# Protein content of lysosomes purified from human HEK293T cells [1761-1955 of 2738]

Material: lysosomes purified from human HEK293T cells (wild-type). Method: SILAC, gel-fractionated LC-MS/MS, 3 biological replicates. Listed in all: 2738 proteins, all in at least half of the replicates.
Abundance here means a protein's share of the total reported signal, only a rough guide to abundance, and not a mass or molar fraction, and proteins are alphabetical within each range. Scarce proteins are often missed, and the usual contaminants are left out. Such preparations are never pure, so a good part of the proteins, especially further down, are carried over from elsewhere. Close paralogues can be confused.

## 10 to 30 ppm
{"Symbol": "ABCC4", "Protein": "ATP-binding cassette sub-family C member 4"}
{"Symbol": "ACAA1", "Protein": "3-ketoacyl-CoA thiolase, peroxisomal"}
{"Symbol": "ACOT13", "Protein": "Acyl-coenzyme A thioesterase 13"}
{"Symbol": "ACOT9", "Protein": "Acyl-coenzyme A thioesterase 9, mitochondrial"}
{"Symbol": "ACVR2B", "Protein": "Activin receptor type-2B"}
{"Symbol": "ADIPOR1", "Protein": "Adiponectin receptor protein 1"}
{"Symbol": "ALG11", "Protein": "GDP-Man:Man(3)GlcNAc(2)-PP-Dol alpha-1,2-mannosyltransferase"}
{"Symbol": "ANLN", "Protein": "Anillin"}
{"Symbol": "APPL1", "Protein": "DCC-interacting protein 13-alpha"}
{"Symbol": "ARHGEF2", "Protein": "Rho guanine nucleotide exchange factor 2"}
{"Symbol": "ATG9A", "Protein": "Autophagy-related protein 9A"}
{"Symbol": "ATP1A3", "Protein": "Sodium/potassium-transporting ATPase subunit alpha-3"}
{"Symbol": "ATP7A", "Protein": "Copper-transporting ATPase 1"}
{"Symbol": "ATP8B2", "Protein": "Phospholipid-transporting ATPase ID"}
{"Symbol": "BAIAP2", "Protein": "BAR/IMD domain-containing adapter protein 2"}
{"Symbol": "BANF1", "Protein": "Barrier-to-autointegration factor"}
{"Symbol": "BCS1L", "Protein": "Mitochondrial chaperone BCS1"}
{"Symbol": "BECN1", "Protein": "Beclin-1"}
{"Symbol": "BTAF1", "Protein": "TATA-binding protein-associated factor 172"}
{"Symbol": "CAB39", "Protein": "Calcium-binding protein 39"}
{"Symbol": "CACHD1", "Protein": "VWFA and cache domain-containing protein 1"}
{"Symbol": "CCDC93", "Protein": "Coiled-coil domain-containing protein 93"}
{"Symbol": "CDC123", "Protein": "Translation initiation factor eIF2 assembly protein"}
{"Symbol": "CDCA8", "Protein": "Borealin"}
{"Symbol": "CDK2", "Protein": "Cyclin-dependent kinase 2"}
{"Symbol": "CEMIP2", "Protein": "Cell surface hyaluronidase CEMIP2"}
{"Symbol": "CERK", "Protein": "Ceramide kinase"}
{"Symbol": "CETN2", "Protein": "Centrin-2"}
{"Symbol": "CHIC2", "Protein": "Cysteine-rich hydrophobic domain-containing protein 2"}
{"Symbol": "CHMP2A", "Protein": "Charged multivesicular body protein 2a"}
{"Symbol": "CNDP2", "Protein": "Cytosolic non-specific dipeptidase"}
{"Symbol": "COA3", "Protein": "Cytochrome c oxidase assembly factor 3 homolog, mitochondrial"}
{"Symbol": "COPZ1", "Protein": "Coatomer subunit zeta-1"}
{"Symbol": "COQ8A", "Protein": "Atypical kinase COQ8A, mitochondrial"}
{"Symbol": "CSDE1", "Protein": "Cold shock domain-containing protein E1"}
{"Symbol": "CTDSP1", "Protein": "Carboxy-terminal domain RNA polymerase II polypeptide A small phosphatase 1"}
{"Symbol": "DAAM2", "Protein": "Disheveled-associated activator of morphogenesis 2"}
{"Symbol": "DCBLD1", "Protein": "Discoidin, CUB and LCCL domain-containing protein 1"}
{"Symbol": "DCBLD2", "Protein": "Discoidin, CUB and LCCL domain-containing protein 2"}
{"Symbol": "DDI2", "Protein": "Protein DDI1 homolog 2"}
{"Symbol": "DHCR7", "Protein": "7-dehydrocholesterol reductase"}
{"Symbol": "DHDDS", "Protein": "Dehydrodolichyl diphosphate synthase complex subunit DHDDS"}
{"Symbol": "DHODH", "Protein": "Dihydroorotate dehydrogenase (quinone), mitochondrial"}
{"Symbol": "DLGAP4", "Protein": "Disks large-associated protein 4"}
{"Symbol": "DNAJC13", "Protein": "DnaJ homolog subfamily C member 13"}
{"Symbol": "ECH1", "Protein": "Delta(3,5)-Delta(2,4)-dienoyl-CoA isomerase, mitochondrial"}
{"Symbol": "EEA1", "Protein": "Early endosome antigen 1"}
{"Symbol": "EFNB1", "Protein": "Ephrin-B1"}
{"Symbol": "EIF3C", "Protein": "Eukaryotic translation initiation factor 3 subunit C"}
{"Symbol": "EIF3L", "Protein": "Eukaryotic translation initiation factor 3 subunit L"}
{"Symbol": "EIF3M", "Protein": "Eukaryotic translation initiation factor 3 subunit M"}
{"Symbol": "ELOB", "Protein": "Elongin-B"}
{"Symbol": "ELP1", "Protein": "Elongator complex protein 1"}
{"Symbol": "ERCC6L", "Protein": "DNA excision repair protein ERCC-6-like"}
{"Symbol": "EXOC4", "Protein": "Exocyst complex component 4"}
{"Symbol": "EXOC5", "Protein": "Exocyst complex component 5"}
{"Symbol": "FDPS", "Protein": "Farnesyl pyrophosphate synthase"}
{"Symbol": "FRS2", "Protein": "Fibroblast growth factor receptor substrate 2"}
{"Symbol": "FUNDC2", "Protein": "FUN14 domain-containing protein 2"}
{"Symbol": "GGCT", "Protein": "Gamma-glutamylcyclotransferase"}
{"Symbol": "GHITM", "Protein": "Growth hormone-inducible transmembrane protein"}
{"Symbol": "GLYR1", "Protein": "Cytokine-like nuclear factor N-PAC"}
{"Symbol": "GOLM1", "Protein": "Golgi membrane protein 1"}
{"Symbol": "GRK6", "Protein": "G protein-coupled receptor kinase 6"}
{"Symbol": "HCFC1", "Protein": "Host cell factor 1"}
{"Symbol": "HEATR1", "Protein": "HEAT repeat-containing protein 1"}
{"Symbol": "HEBP1", "Protein": "Heme-binding protein 1"}
{"Symbol": "HIBCH", "Protein": "3-hydroxyisobutyryl-CoA hydrolase, mitochondrial"}
{"Symbol": "HK1", "Protein": "Hexokinase-1"}
{"Symbol": "HMGN5", "Protein": "High mobility group nucleosome-binding domain-containing protein 5"}
{"Symbol": "HSD17B11", "Protein": "Estradiol 17-beta-dehydrogenase 11"}
{"Symbol": "HSPA4L", "Protein": "Heat shock 70 kDa protein 4L"}
{"Symbol": "HUWE1", "Protein": "E3 ubiquitin-protein ligase HUWE1"}
{"Symbol": "HYDIN", "Protein": "Hydrocephalus-inducing protein homolog"}
{"Symbol": "IDE", "Protein": "Insulin-degrading enzyme"}
{"Symbol": "INSR", "Protein": "Insulin receptor"}
{"Symbol": "IRGQ", "Protein": "Immunity-related GTPase family Q protein"}
{"Symbol": "KDELR1", "Protein": "ER lumen protein-retaining receptor 1"}
{"Symbol": "KPNA3", "Protein": "Importin subunit alpha-4"}
{"Symbol": "KYAT3", "Protein": "Kynurenine--oxoglutarate transaminase 3"}
{"Symbol": "LGR4", "Protein": "Leucine-rich repeat-containing G-protein coupled receptor 4"}
{"Symbol": "LRP11", "Protein": "Low-density lipoprotein receptor-related protein 11"}
{"Symbol": "LRP2", "Protein": "Low-density lipoprotein receptor-related protein 2"}
{"Symbol": "LRWD1", "Protein": "Leucine-rich repeat and WD repeat-containing protein 1"}
{"Symbol": "LUC7L3", "Protein": "Luc7-like protein 3"}
{"Symbol": "M6PR", "Protein": "Cation-dependent mannose-6-phosphate receptor"}
{"Symbol": "MAN1A1", "Protein": "Mannosyl-oligosaccharide 1,2-alpha-mannosidase IA"}
{"Symbol": "MAP2K1", "Protein": "Dual specificity mitogen-activated protein kinase kinase 1"}
{"Symbol": "MAP2K7", "Protein": "Dual specificity mitogen-activated protein kinase kinase 7"}
{"Symbol": "MARCHF5", "Protein": "E3 ubiquitin-protein ligase MARCHF5"}
{"Symbol": "MDC1", "Protein": "Mediator of DNA damage checkpoint protein 1"}
{"Symbol": "MFSD12", "Protein": "Major facilitator superfamily domain-containing protein 12"}
{"Symbol": "MIOS", "Protein": "GATOR2 complex protein MIOS"}
{"Symbol": "MRPL38", "Protein": "Large ribosomal subunit protein mL38"}
{"Symbol": "MRPL46", "Protein": "Large ribosomal subunit protein mL46"}
{"Symbol": "MRPS26", "Protein": "Small ribosomal subunit protein mS26"}
{"Symbol": "MRPS35", "Protein": "Small ribosomal subunit protein mS35"}
{"Symbol": "MTCH2", "Protein": "Mitochondrial carrier homolog 2"}
{"Symbol": "MTX1", "Protein": "Metaxin-1"}
{"Symbol": "NADK2", "Protein": "NAD kinase 2, mitochondrial"}
{"Symbol": "NDUFA2", "Protein": "NADH dehydrogenase [ubiquinone] 1 alpha subcomplex subunit 2"}
{"Symbol": "NECTIN3", "Protein": "Nectin-3"}
{"Symbol": "NEK9", "Protein": "Serine/threonine-protein kinase Nek9"}
{"Symbol": "NID1", "Protein": "Nidogen-1"}
{"Symbol": "NRP1", "Protein": "Neuropilin-1"}
{"Symbol": "NRSN2", "Protein": "Neurensin-2"}
{"Symbol": "NTPCR", "Protein": "Cancer-related nucleoside-triphosphatase"}
{"Symbol": "NUP188", "Protein": "Nucleoporin NUP188"}
{"Symbol": "NUP214", "Protein": "Nuclear pore complex protein Nup214"}
{"Symbol": "NUP98", "Protein": "Nuclear pore complex protein Nup98-Nup96"}
{"Symbol": "OTUB1", "Protein": "Ubiquitin thioesterase OTUB1"}
{"Symbol": "PACC1", "Protein": "Proton-activated chloride channel"}
{"Symbol": "PAG1", "Protein": "Phosphoprotein associated with glycosphingolipid-enriched microdomains 1"}
{"Symbol": "PAQR3", "Protein": "Progestin and adipoQ receptor family member 3"}
{"Symbol": "PDF", "Protein": "Peptide deformylase, mitochondrial"}
{"Symbol": "PDS5A", "Protein": "Sister chromatid cohesion protein PDS5 homolog A"}
{"Symbol": "PFAS", "Protein": "Phosphoribosylformylglycinamidine synthase"}
{"Symbol": "PIGS", "Protein": "GPI-anchor transamidase component PIGS"}
{"Symbol": "PIGT", "Protein": "GPI-anchor transamidase component PIGT"}
{"Symbol": "PIK3C3", "Protein": "Phosphatidylinositol 3-kinase catalytic subunit type 3"}
{"Symbol": "PIK3R4", "Protein": "Phosphoinositide 3-kinase regulatory subunit 4"}
{"Symbol": "PIP4K2A", "Protein": "Phosphatidylinositol 5-phosphate 4-kinase type-2 alpha"}
{"Symbol": "PITRM1", "Protein": "Presequence protease, mitochondrial"}
{"Symbol": "PKP4", "Protein": "Plakophilin-4"}
{"Symbol": "PLCG1", "Protein": "1-phosphatidylinositol 4,5-bisphosphate phosphodiesterase gamma-1"}
{"Symbol": "PLXNA3", "Protein": "Plexin-A3"}
{"Symbol": "POLDIP2", "Protein": "Polymerase delta-interacting protein 2"}
{"Symbol": "PON2", "Protein": "Serum paraoxonase/arylesterase 2"}
{"Symbol": "PPIH", "Protein": "Peptidyl-prolyl cis-trans isomerase H"}
{"Symbol": "PPP2R2A", "Protein": "Serine/threonine-protein phosphatase 2A 55 kDa regulatory subunit B alpha isoform"}
{"Symbol": "PRTG", "Protein": "Protogenin"}
{"Symbol": "PSMC6", "Protein": "26S proteasome regulatory subunit 10B"}
{"Symbol": "PSMD12", "Protein": "26S proteasome non-ATPase regulatory subunit 12"}
{"Symbol": "PTRH2", "Protein": "Peptidyl-tRNA hydrolase 2, mitochondrial"}
{"Symbol": "RAB11B", "Protein": "Ras-related protein Rab-11B"}
{"Symbol": "RAB12", "Protein": "Ras-related protein Rab-12"}
{"Symbol": "RAB3GAP1", "Protein": "Rab3 GTPase-activating protein catalytic subunit"}
{"Symbol": "RAB9B", "Protein": "Ras-related protein Rab-9B"}
{"Symbol": "RABAC1", "Protein": "Prenylated Rab acceptor protein 1"}
{"Symbol": "RAP2C", "Protein": "Ras-related protein Rap-2c"}
{"Symbol": "RETREG1", "Protein": "Reticulophagy regulator 1"}
{"Symbol": "RIDA", "Protein": "2-iminobutanoate/2-iminopropanoate deaminase"}
{"Symbol": "RIF1", "Protein": "Telomere-associated protein RIF1"}
{"Symbol": "RNH1", "Protein": "Ribonuclease inhibitor"}
{"Symbol": "RPA1", "Protein": "Replication protein A 70 kDa DNA-binding subunit"}
{"Symbol": "RPIA", "Protein": "Ribose-5-phosphate isomerase"}
{"Symbol": "RPS11", "Protein": "Small ribosomal subunit protein uS17"}
{"Symbol": "RPS27", "Protein": "Small ribosomal subunit protein eS27"}
{"Symbol": "SARS1", "Protein": "Serine--tRNA ligase, cytoplasmic"}
{"Symbol": "SARS2", "Protein": "Serine--tRNA ligase, mitochondrial"}
{"Symbol": "SEC23A", "Protein": "Protein transport protein Sec23A"}
{"Symbol": "SEH1L", "Protein": "Nucleoporin SEH1"}
{"Symbol": "SEZ6L2", "Protein": "Seizure 6-like protein 2"}
{"Symbol": "SHCBP1", "Protein": "SHC SH2 domain-binding protein 1"}
{"Symbol": "SLC2A8", "Protein": "Solute carrier family 2, facilitated glucose transporter member 8"}
{"Symbol": "SLC46A3", "Protein": "Lysosomal proton-coupled steroid conjugate and bile acid symporter SLC46A3"}
{"Symbol": "SLIRP", "Protein": "SRA stem-loop-interacting RNA-binding protein, mitochondrial"}
{"Symbol": "SNRNP200", "Protein": "U5 small nuclear ribonucleoprotein 200 kDa helicase"}
{"Symbol": "SNRPB", "Protein": "Small nuclear ribonucleoprotein-associated proteins B and B'"}
{"Symbol": "SNRPD3", "Protein": "Small nuclear ribonucleoprotein Sm D3"}
{"Symbol": "SNX18", "Protein": "Sorting nexin-18"}
{"Symbol": "SPRY1", "Protein": "Protein sprouty homolog 1"}
{"Symbol": "SPTBN2", "Protein": "Spectrin beta chain, non-erythrocytic 2"}
{"Symbol": "SRP54", "Protein": "Signal recognition particle subunit SRP54"}
{"Symbol": "SRP72", "Protein": "Signal recognition particle subunit SRP72"}
{"Symbol": "STAMBP", "Protein": "STAM-binding protein"}
{"Symbol": "STX5", "Protein": "Syntaxin-5"}
{"Symbol": "TBC1D4", "Protein": "TBC1 domain family member 4"}
{"Symbol": "TBRG4", "Protein": "FAST kinase domain-containing protein 4"}
{"Symbol": "TCOF1", "Protein": "Treacle protein"}
{"Symbol": "THOC6", "Protein": "THO complex subunit 6"}
{"Symbol": "TMEM104", "Protein": "Transmembrane protein 104"}
{"Symbol": "TMEM222", "Protein": "Transmembrane protein 222"}
{"Symbol": "TNFRSF21", "Protein": "Tumor necrosis factor receptor superfamily member 21"}
{"Symbol": "TPD52L2", "Protein": "Tumor protein D54"}
{"Symbol": "TRMT10C", "Protein": "tRNA methyltransferase 10 homolog C"}
{"Symbol": "TTC1", "Protein": "Tetratricopeptide repeat protein 1"}
{"Symbol": "TWF2", "Protein": "Twinfilin-2"}
{"Symbol": "UBA5", "Protein": "Ubiquitin-like modifier-activating enzyme 5"}
{"Symbol": "UBR4", "Protein": "E3 ubiquitin-protein ligase UBR4"}
{"Symbol": "UCHL3", "Protein": "Ubiquitin carboxyl-terminal hydrolase isozyme L3"}
{"Symbol": "UHRF1", "Protein": "E3 ubiquitin-protein ligase UHRF1"}
{"Symbol": "ULBP2", "Protein": "UL16-binding protein 2"}
{"Symbol": "UMPS", "Protein": "Uridine 5'-monophosphate synthase"}
{"Symbol": "UQCRB", "Protein": "Cytochrome b-c1 complex subunit 7"}
{"Symbol": "USP12", "Protein": "Ubiquitin carboxyl-terminal hydrolase 12"}
{"Symbol": "USP8", "Protein": "Ubiquitin carboxyl-terminal hydrolase 8"}
{"Symbol": "VAMP8", "Protein": "Vesicle-associated membrane protein 8"}
{"Symbol": "WARS1", "Protein": "Tryptophan--tRNA ligase, cytoplasmic"}
{"Symbol": "WASHC4", "Protein": "WASH complex subunit 4"}
{"Symbol": "WDR77", "Protein": "Methylosome protein WDR77"}
{"Symbol": "WDR91", "Protein": "WD repeat-containing protein 91"}
{"Symbol": "YBX3", "Protein": "Y-box-binding protein 3"}
{"Symbol": "ZDHHC14", "Protein": "Palmitoyltransferase ZDHHC14"}
{"Symbol": "ZNF24", "Protein": "Zinc finger protein 24"}